nuo40 – NADH-ubiquinone oxidoreductase 40 kDa subunit, mitochondrial, Neurospora crassa

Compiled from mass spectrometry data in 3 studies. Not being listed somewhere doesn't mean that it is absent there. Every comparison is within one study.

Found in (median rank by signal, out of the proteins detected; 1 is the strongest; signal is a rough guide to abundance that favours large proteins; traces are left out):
conidia; #340 of 3600 (1 study)
mycelium; #430 of 3600 (1 study)
cultured cells; #660 of 3200 (2 studies, 510 to 810)